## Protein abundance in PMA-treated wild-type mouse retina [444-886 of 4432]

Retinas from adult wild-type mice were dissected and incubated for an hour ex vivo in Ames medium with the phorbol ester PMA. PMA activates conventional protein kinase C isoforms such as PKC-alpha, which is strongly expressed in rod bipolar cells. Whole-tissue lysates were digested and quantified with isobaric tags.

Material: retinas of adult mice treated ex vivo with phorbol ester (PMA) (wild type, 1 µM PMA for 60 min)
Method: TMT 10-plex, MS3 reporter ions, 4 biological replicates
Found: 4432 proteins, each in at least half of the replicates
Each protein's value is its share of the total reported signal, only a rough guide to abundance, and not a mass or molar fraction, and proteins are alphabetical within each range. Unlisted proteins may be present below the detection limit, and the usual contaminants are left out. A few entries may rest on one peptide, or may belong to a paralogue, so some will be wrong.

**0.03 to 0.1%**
Gene,Name
Ablim1,Actin-binding LIM protein 1
Acaa1a,"3-ketoacyl-CoA thiolase A, peroxisomal"
Acly,ATP-citrate synthase
Actn4,Alpha-actinin-4
Amph,Amphiphysin
Ano2,Anoctamin-2
Api5,Apoptosis inhibitor 5
Arglu1,Arginine and glutamate-rich protein 1
Atp1b1,Sodium/potassium-transporting ATPase subunit beta-1
Atp5mg,"ATP synthase F(0) complex subunit g, mitochondrial"
Atp6v1a,V-type proton ATPase catalytic subunit A
Atp6v1f,V-type proton ATPase subunit F
Atxn2l,Ataxin-2-like protein
Bcap31,B-cell receptor-associated protein 31
Cacybp,Calcyclin-binding protein
Cadm3,Cell adhesion molecule 3
Camk2d,Calcium/calmodulin-dependent protein kinase type II subunit delta
Casz1,Zinc finger protein castor homolog 1
Cbx3,Chromobox protein homolog 3
Ccdc12,Coiled-coil domain-containing protein 12
Cct5,T-complex protein 1 subunit epsilon
Cct6a,T-complex protein 1 subunit zeta
Cct8,T-complex protein 1 subunit theta
Cdc42ep4,Cdc42 effector protein 4
Cend1,Cell cycle exit and neuronal differentiation protein 1
Chd4,Chromodomain-helicase-DNA-binding protein 4
Clip1,CAP-Gly domain-containing linker protein 1
Cox6a1,"Cytochrome c oxidase subunit 6A1, mitochondrial"
Crip2,Cysteine-rich protein 2
Crmp1,Dihydropyrimidinase-related protein 1
Crym,Ketimine reductase mu-crystallin
Cs,"Citrate synthase, mitochondrial"
Ctnna1,Catenin alpha-1
Cwc15,Spliceosome-associated protein CWC15 homolog
Dhx9,ATP-dependent RNA helicase A
Dido1,Death-inducer obliterator 1
Dnaja1,DnaJ homolog subfamily A member 1
Dnaja2,DnaJ homolog subfamily A member 2
Dnajb1,DnaJ homolog subfamily B member 1
Dnm1,Dynamin-1
Dpysl5,Dihydropyrimidinase-related protein 5
Dync1li1,Cytoplasmic dynein 1 light intermediate chain 1
Eea1,Early endosome antigen 1
Eef2,Elongation factor 2
Efhd2,EF-hand domain-containing protein D2
Eif4a3,Eukaryotic initiation factor 4A-III
Eny2,Transcription and mRNA export factor ENY2
Ewsr1,RNA-binding protein EWS
Fam162a,Protein FAM162A
Flna,Filamin-A
Fyttd1,UAP56-interacting factor
Gng13,Guanine nucleotide-binding protein G(I)/G(S)/G(O) subunit gamma-13
Gng7,Guanine nucleotide-binding protein G(I)/G(S)/G(O) subunit gamma-7
Gpm6b,Neuronal membrane glycoprotein M6-b
H1-3,Histone H1.3
Hagh,"Hydroxyacylglutathione hydrolase, mitochondrial"
Hcfc1,Host cell factor 1
Itpa,Inosine triphosphate pyrophosphatase
Itsn1,Intersectin-1
Kcnb1,Potassium voltage-gated channel subfamily B member 1
Khdrbs1,"KH domain-containing, RNA-binding, signal transduction-associated protein 1"
Khdrbs3,"KH domain-containing, RNA-binding, signal transduction-associated protein 3"
Maz,Myc-associated zinc finger protein
Mdm1,Nuclear protein MDM1
Mpp2,MAGUK p55 subfamily member 2
Mtatp8,ATP synthase F(0) complex subunit 8
Myo5a,Unconventional myosin-Va
Myo6,Unconventional myosin-VI
Ndufb4,NADH dehydrogenase [ubiquinone] 1 beta subcomplex subunit 4
Nrcam,Neuronal cell adhesion molecule
Pcbp2,Poly(rC)-binding protein 2
Pds5b,Sister chromatid cohesion protein PDS5 homolog B
Pfdn2,Prefoldin subunit 2
Phb2,Prohibitin-2
Phf5a,PHD finger-like domain-containing protein 5A
Phpt1,14 kDa phosphohistidine phosphatase
Pin4,Peptidyl-prolyl cis-trans isomerase NIMA-interacting 4
Ppid,Peptidyl-prolyl cis-trans isomerase D
Pqbp1,Polyglutamine-binding protein 1
Prkcsh,Glucosidase 2 subunit beta
Prpf3,U4/U6 small nuclear ribonucleoprotein Prp3
Psmd4,26S proteasome non-ATPase regulatory subunit 4
Pspc1,Paraspeckle component 1
Pygm,"Glycogen phosphorylase, muscle form"
Q3TQI7,Splicing factor C9orf78 homolog
Rbm25,RNA-binding protein 25
Rbm39,RNA-binding protein 39
Rdh12,Retinol dehydrogenase 12
Rgs9,Regulator of G-protein signaling 9
Rhoa,Transforming protein RhoA
Rpl11,Large ribosomal subunit protein uL5
Rpl15,Large ribosomal subunit protein eL15
Rpl36,Large ribosomal subunit protein eL36
Rpl38,Large ribosomal subunit protein eL38
Rpn1,Dolichyl-diphosphooligosaccharide--protein glycosyltransferase subunit 1
Rps20,Small ribosomal subunit protein uS10
Rps28,Small ribosomal subunit protein eS28
Rps5,Small ribosomal subunit protein uS7
Rps9,Small ribosomal subunit protein uS4
Rrbp1,Ribosome-binding protein 1
Rtcb,RNA-splicing ligase RtcB homolog
Safb2,Scaffold attachment factor B2
Scrn1,Secernin-1
Slc12a5,Solute carrier family 12 member 5
Slc6a11,Sodium- and chloride-dependent GABA transporter 3
Slmap,Sarcolemmal membrane-associated protein
Snrpb,Small nuclear ribonucleoprotein-associated protein B
Snrpd2,Small nuclear ribonucleoprotein Sm D2
Stx1b,Syntaxin-1B
Sumo3,Small ubiquitin-related modifier 3
Surf6,Surfeit locus protein 6
Synj1,Synaptojanin-1
Syt1,Synaptotagmin-1
Timm44,Mitochondrial import inner membrane translocase subunit TIM44
Tjp1,Tight junction protein 1
Tpm1,Tropomyosin alpha-1 chain
Tpm3,Tropomyosin alpha-3 chain
Tpm4,Tropomyosin alpha-4 chain
Tuba4a,Tubulin alpha-4A chain
Tubb5,Tubulin beta-5 chain
Txn,Thioredoxin
Uqcrc2,"Cytochrome b-c1 complex subunit 2, mitochondrial"
Vcl,Vinculin
Wbp11,WW domain-binding protein 11
Wdr1,WD repeat-containing protein 1
Xrn2,5'-3' exoribonuclease 2
Yy1,Transcriptional repressor protein YY1
Zfp37,Zinc finger protein 37
Zfr,Zinc finger RNA-binding protein
Znf48,Zinc finger protein 48

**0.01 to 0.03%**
Gene,Description
Aak1,AP2-associated protein kinase 1
Aars1,"Alanine--tRNA ligase, cytoplasmic"
Acadm,"Medium-chain specific acyl-CoA dehydrogenase, mitochondrial"
Acat2,"Acetyl-CoA acetyltransferase, cytosolic"
Acsl3,Fatty acid CoA ligase Acsl3
Ado,2-aminoethanethiol dioxygenase
Afdn,Afadin
Agrn,Agrin
Ahcy,Adenosylhomocysteinase
Aimp1,Aminoacyl tRNA synthase complex-interacting multifunctional protein 1
Aip,AH receptor-interacting protein
Ak1,Adenylate kinase isoenzyme 1
Ak4,"Adenylate kinase 4, mitochondrial"
Akr1b1,Aldo-keto reductase family 1 member B1
Aldh5a1,"Succinate-semialdehyde dehydrogenase, mitochondrial"
Alkbh5,RNA demethylase ALKBH5
Ank3,Ankyrin-3
Ankrd33b,Ankyrin repeat domain-containing protein 33B
Anp32e,Acidic leucine-rich nuclear phosphoprotein 32 family member E
Ap2m1,AP-2 complex subunit mu
Apex1,DNA repair nuclease/redox regulator APEX1
Apoe,Apolipoprotein E
Arl3,ADP-ribosylation factor-like protein 3
Asl,Argininosuccinate lyase
Atad3a,ATPase family AAA domain-containing protein 3A
Atp1b3,Sodium/potassium-transporting ATPase subunit beta-3
Atp2a2,Sarcoplasmic/endoplasmic reticulum calcium ATPase 2
Atp2b2,Plasma membrane calcium-transporting ATPase 2
Atp6v1g2,V-type proton ATPase subunit G 2
Atp6v1h,V-type proton ATPase subunit H
Atrx,Transcriptional regulator ATRX
Bpnt1,"3'(2'),5'-bisphosphate nucleotidase 1"
Btf3l4,Transcription factor BTF3 homolog 4
Bud31,Protein BUD31 homolog
Camk2b,Calcium/calmodulin-dependent protein kinase type II subunit beta
Camkv,CaM kinase-like vesicle-associated protein
Cap1,Adenylyl cyclase-associated protein 1
Caprin1,Caprin-1
Capzb,F-actin-capping protein subunit beta
Ccar1,Cell division cycle and apoptosis regulator protein 1
Ccar2,Cell cycle and apoptosis regulator protein 2
Ccdc124,Coiled-coil domain-containing protein 124
Ccdc126,Coiled-coil domain-containing protein 126
Cct2,T-complex protein 1 subunit beta
Cdc37,Hsp90 co-chaperone Cdc37
Cdc73,Parafibromin
Cdkn2aip,CDKN2A-interacting protein
Celf2,CUGBP Elav-like family member 2
Cggbp1,CGG triplet repeat-binding protein 1
Champ1,Chromosome alignment-maintaining phosphoprotein 1
Chchd6,MICOS complex subunit Mic25
Chmp5,Charged multivesicular body protein 5
Chtop,Chromatin target of PRMT1 protein
Ciapin1,Anamorsin
Cisd3,"CDGSH iron-sulfur domain-containing protein 3, mitochondrial"
Ckap5,Cytoskeleton-associated protein 5
Clasp2,CLIP-associating protein 2
Cmas,N-acylneuraminate cytidylyltransferase
Cmpk1,UMP-CMP kinase
Cnn3,Calponin-3
Cotl1,Coactosin-like protein
Crip1,Cysteine-rich protein 1
Crkl,Crk-like protein
Crx,Cone-rod homeobox protein
Cstb,Cystatin-B
Ctsd,Cathepsin D
Cyc1,"Cytochrome c1, heme protein, mitochondrial"
Dazap1,DAZ-associated protein 1
Dbn1,Drebrin
Dbnl,Drebrin-like protein
Ddt,D-dopachrome decarboxylase
Ddx1,ATP-dependent RNA helicase DDX1
Ddx21,Nucleolar RNA helicase 2
Dlat,"Dihydrolipoyllysine-residue acetyltransferase component of pyruvate dehydrogenase complex, mitochondrial"
Dlg4,Disks large homolog 4
Dnajc5,DnaJ homolog subfamily C member 5
Dnajc9,DnaJ homolog subfamily C member 9
Dynll1,"Dynein light chain 1, cytoplasmic"
Eif2s2,Eukaryotic translation initiation factor 2 subunit 2
Eif3j1,Eukaryotic translation initiation factor 3 subunit J-A
Eif4h,Eukaryotic translation initiation factor 4H
Elavl1,ELAV-like protein 1
Eloa,Elongin-A
Elob,Elongin-B
Enah,Protein enabled homolog
Ensa,Alpha-endosulfine
Epb41l1,Band 4.1-like protein 1
Epn1,Epsin-1
Erh,Enhancer of rudimentary homolog
Erlin2,Erlin-2
Erp29,Endoplasmic reticulum resident protein 29
Espn,Espin
Etfa,"Electron transfer flavoprotein subunit alpha, mitochondrial"
Fam136a,Protein FAM136A
Fasn,Fatty acid synthase
Fhl1,Four and a half LIM domains protein 1
Fth1,Ferritin heavy chain
G6pdx,Glucose-6-phosphate 1-dehydrogenase X
Glyr1,Cytokine-like nuclear factor N-PAC
Gngt2,Guanine nucleotide-binding protein G(I)/G(S)/G(O) subunit gamma-T2
Gpkow,G-patch domain and KOW motifs-containing protein
Gripap1,GRIP1-associated protein 1
Grn,Progranulin
Grpel1,"GrpE protein homolog 1, mitochondrial"
Gtf2f1,General transcription factor IIF subunit 1
Gtf2f2,General transcription factor IIF subunit 2
Gucy2e,Retinal guanylyl cyclase 1
H2bc18,Histone H2B type 2-B
H2bc26,Histone H2B type 3-B
Habp4,Intracellular hyaluronan-binding protein 4
Hdlbp,Vigilin
Hgs,Hepatocyte growth factor-regulated tyrosine kinase substrate
Hibadh,"3-hydroxyisobutyrate dehydrogenase, mitochondrial"
Hint2,Adenosine 5'-monophosphoramidase HINT2
Hirip3,HIRA-interacting protein 3
Hk2,Hexokinase-2
Hmgn3,High mobility group nucleosome-binding domain-containing protein 3
Hnrnpf,Heterogeneous nuclear ribonucleoprotein F
Hspg2,Basement membrane-specific heparan sulfate proteoglycan core protein
Hsph1,Heat shock protein 105 kDa
Idh1,Isocitrate dehydrogenase [NADP] cytoplasmic
Impg1,Interphotoreceptor matrix proteoglycan 1
Isca1,"Iron-sulfur cluster assembly 1 homolog, mitochondrial"
Iws1,Protein IWS1 homolog
Kif21a,Kinesin-like protein KIF21A
Kpna4,Importin subunit alpha-3
Kpnb1,Importin subunit beta-1
L1cam,Neural cell adhesion molecule L1
Larp7,La-related protein 7
Lin7c,Protein lin-7 homolog C
Lrp1,Prolow-density lipoprotein receptor-related protein 1
Lsm4,U6 snRNA-associated Sm-like protein LSm4
Lsm6,U6 snRNA-associated Sm-like protein LSm6
Luc7l2,Putative RNA-binding protein Luc7-like 2
Macf1,"Microtubule-actin cross-linking factor 1, isoforms 1/2/3/4"
Manf,Mesencephalic astrocyte-derived neurotrophic factor
Mapre3,Microtubule-associated protein RP/EB family member 3
Mbd2,Methyl-CpG-binding domain protein 2
Mbnl2,Muscleblind-like protein 2
Micos13,MICOS complex subunit MIC13
Mtdh,Protein LYRIC
Mybbp1a,Myb-binding protein 1A
Myh14,Myosin-14
Myo18a,Unconventional myosin-XVIIIa
Nars1,"Asparagine--tRNA ligase, cytoplasmic"
Ncbp3,Nuclear cap-binding protein subunit 3
Ndrg1,Protein NDRG1
Ndrg2,Protein NDRG2
Ndufa1,NADH dehydrogenase [ubiquinone] 1 alpha subcomplex subunit 1
Ndufa12,NADH dehydrogenase [ubiquinone] 1 alpha subcomplex subunit 12
Ndufb10,NADH dehydrogenase [ubiquinone] 1 beta subcomplex subunit 10
Ndufs1,"NADH-ubiquinone oxidoreductase 75 kDa subunit, mitochondrial"
Ndufs4,"NADH dehydrogenase [ubiquinone] iron-sulfur protein 4, mitochondrial"
Ndufs5,NADH dehydrogenase [ubiquinone] iron-sulfur protein 5
Ndufv2,"NADH dehydrogenase [ubiquinone] flavoprotein 2, mitochondrial"
Nedd4,E3 ubiquitin-protein ligase NEDD4
Nefl,Neurofilament light polypeptide
Nefm,Neurofilament medium polypeptide
Negr1,Neuronal growth regulator 1
Nop16,Nucleolar protein 16
Nop56,Nucleolar protein 56
Nptn,Neuroplastin
Ntm,Neurotrimin
Nudc,Nuclear migration protein nudC
Ogdh,2-oxoglutarate dehydrogenase complex component E1
Olig1,Oligodendrocyte transcription factor 1
P33monox,Putative monooxygenase p33MONOX
Parp1,Poly [ADP-ribose] polymerase 1
Pax6,Paired box protein Pax-6
Pde6a,"Rod cGMP-specific 3',5'-cyclic phosphodiesterase subunit alpha"
Pde6g,"Retinal rod rhodopsin-sensitive cGMP 3',5'-cyclic phosphodiesterase subunit gamma"
Pdha1,"Pyruvate dehydrogenase E1 component subunit alpha, somatic form, mitochondrial"
Pdhb,"Pyruvate dehydrogenase E1 component subunit beta, mitochondrial"
Pdhx,"Pyruvate dehydrogenase protein X component, mitochondrial"
Pdia4,Protein disulfide-isomerase A4
Pdlim5,PDZ and LIM domain protein 5
Pecam1,Platelet endothelial cell adhesion molecule
Pfas,Phosphoribosylformylglycinamidine synthase
Pfdn1,Prefoldin subunit 1
Pfdn6,Prefoldin subunit 6
Pfkm,"ATP-dependent 6-phosphofructokinase, muscle type"
Pgam5,"Serine/threonine-protein phosphatase PGAM5, mitochondrial"
Pgrmc1,Membrane-associated progesterone receptor component 1
Phf6,PHD finger protein 6
Pin1,Peptidyl-prolyl cis-trans isomerase NIMA-interacting 1
Plec,Plectin
Plekha7,Pleckstrin homology domain-containing family A member 7
Pold3,DNA polymerase delta subunit 3
Ppa1,Inorganic pyrophosphatase
Ppif,"Peptidyl-prolyl cis-trans isomerase F, mitochondrial"
Ppig,Peptidyl-prolyl cis-trans isomerase G
Ppm1b,Protein phosphatase 1B
Ppp1r1a,Protein phosphatase 1 regulatory subunit 1A
Ppp1r1b,Protein phosphatase 1 regulatory subunit 1B
Ppp1r2,Protein phosphatase inhibitor 2
Ppp1r9b,Neurabin-2
Prkcb,Protein kinase C beta type
Prpf19,Pre-mRNA-processing factor 19
Prpf31,U4/U6 small nuclear ribonucleoprotein Prp31
Prpf6,Pre-mRNA-processing factor 6
Prrc2a,Protein PRRC2A
Psat1,Phosphoserine aminotransferase
Psma1,Proteasome subunit alpha type-1
Psma7,Proteasome subunit alpha type-7
Psmc1,26S proteasome regulatory subunit 4
Psmd1,26S proteasome non-ATPase regulatory subunit 1
Psmd9,26S proteasome non-ATPase regulatory subunit 9
Psme3ip1,PSME3-interacting protein
Ptges3,Prostaglandin E synthase 3
Pycr3,Pyrroline-5-carboxylate reductase 3
Q9CQU1,
Qdpr,Dihydropteridine reductase
Rab1a,Ras-related protein Rab-1A
Rab3a,Ras-related protein Rab-3A
Rac1,Ras-related C3 botulinum toxin substrate 1
Rad21,Double-strand-break repair protein rad21 homolog
Ranbp3,Ran-binding protein 3
Rax,Retinal homeobox protein Rx
Rbbp6,E3 ubiquitin-protein ligase RBBP6
Rbm10,RNA-binding protein 10
Rbm17,Splicing factor 45
Rbm26,RNA-binding protein 26
Rho,Rhodopsin
Rnps1,RNA-binding protein with serine-rich domain 1
Rp1l1,Retinitis pigmentosa 1-like 1 protein
Rph3a,Rabphilin-3A
Rpl30,Large ribosomal subunit protein eL30
Rpl32,Large ribosomal subunit protein eL32
Rpl37a,Large ribosomal subunit protein eL43
Rplp2,Large ribosomal subunit protein P2
Rps16,Small ribosomal subunit protein uS9
Rps19bp1,Active regulator of SIRT1
Rps25,Small ribosomal subunit protein eS25
Rtn1,Reticulon-1
Rtn4,Reticulon-4
Ruvbl1,RuvB-like 1
Samd11,Sterile alpha motif domain-containing protein 11
Sap18,Histone deacetylase complex subunit SAP18
Scaf1,"Splicing factor, arginine/serine-rich 19"
Scamp1,Secretory carrier-associated membrane protein 1
Scg2,Secretogranin-2
Scp2,Sterol carrier protein 2
Sdha,"Succinate dehydrogenase [ubiquinone] flavoprotein subunit, mitochondrial"
Senp7,Sentrin-specific protease 7
Septin11,Septin-11
Septin5,Septin-5
Sf3b6,Splicing factor 3B subunit 6
Sfxn5,Sideroflexin-5
Sgip1,SH3-containing GRB2-like protein 3-interacting protein 1
Sh3gl2,Endophilin-A1
Slc4a10,Sodium-driven chloride bicarbonate exchanger
Slirp,"SRA stem-loop-interacting RNA-binding protein, mitochondrial"
Smap,Small acidic protein
Smarca2,SWI/SNF-related matrix-associated actin-dependent regulator of chromatin subfamily A member 2
Smarca5,SWI/SNF-related matrix-associated actin-dependent regulator of chromatin subfamily A member 5
Smarce1,SWI/SNF-related matrix-associated actin-dependent regulator of chromatin subfamily E member 1
Smndc1,Survival of motor neuron-related-splicing factor 30
Snca,Alpha-synuclein
Snrnp40,U5 small nuclear ribonucleoprotein 40 kDa protein
Snrpa1,U2 small nuclear ribonucleoprotein A'
Snrpb2,U2 small nuclear ribonucleoprotein B''
Son,Protein SON
Sorbs2,Sorbin and SH3 domain-containing protein 2
Sp4,Transcription factor Sp4
Spag7,Sperm-associated antigen 7
Srcin1,SRC kinase signaling inhibitor 1
Srp14,Signal recognition particle 14 kDa protein
Srsf6,Serine/arginine-rich splicing factor 6
Sugp2,SURP and G-patch domain-containing protein 2
Svip,Small VCP/p97-interacting protein
Syncrip,Heterogeneous nuclear ribonucleoprotein Q
Tbca,Tubulin-specific chaperone A
Tcp1,T-complex protein 1 subunit alpha
Tecr,Very-long-chain enoyl-CoA reductase
Tfam,"Transcription factor A, mitochondrial"
Thoc2,THO complex subunit 2
Thsd7a,Thrombospondin type-1 domain-containing protein 7A
Thyn1,Thymocyte nuclear protein 1
Timm10,Mitochondrial import inner membrane translocase subunit Tim10
Tjp2,Tight junction protein 2
Tln1,Talin-1
Tmcc2,Transmembrane and coiled-coil domains protein 2
Tnfaip3,Tumor necrosis factor alpha-induced protein 3
Tnks1bp1,182 kDa tankyrase-1-binding protein
Tom1l2,TOM1-like protein 2
Tomm70,Mitochondrial import receptor subunit TOM70
Trip12,E3 ubiquitin-protein ligase TRIP12
U2af1,Splicing factor U2AF 35 kDa subunit
U2surp,U2 snRNP-associated SURP motif-containing protein
Uba52,Ubiquitin-ribosomal protein eL40 fusion protein
Ubap2l,Ubiquitin-associated protein 2-like
Ube2l3,Ubiquitin-conjugating enzyme E2 L3
Ube2v1,Ubiquitin-conjugating enzyme E2 variant 1
Ubxn1,UBX domain-containing protein 1
Uqcrq,Cytochrome b-c1 complex subunit 8
Uso1,General vesicular transport factor p115
Vars1,Valine--tRNA ligase
Vdac2,Non-selective voltage-gated ion channel VDAC2
Vsx2,Visual system homeobox 2
Wbp4,WW domain-binding protein 4
Ythdc1,YTH domain-containing protein 1
Ywhae,14-3-3 protein epsilon
Ywhaq,14-3-3 protein theta
Zbtb7a,Zinc finger and BTB domain-containing protein 7A
Zc2hc1a,Zinc finger C2HC domain-containing protein 1A
Zc3h11a,Zinc finger CCCH domain-containing protein 11A
Zc3h18,Zinc finger CCCH domain-containing protein 18
Zc3h4,Zinc finger CCCH domain-containing protein 4
Zmat2,Zinc finger matrin-type protein 2
Znf638,Zinc finger protein 638
Znf706,Zinc finger protein 706
Zranb2,Zinc finger Ran-binding domain-containing protein 2
Zscan26,Zinc finger and SCAN domain-containing protein 26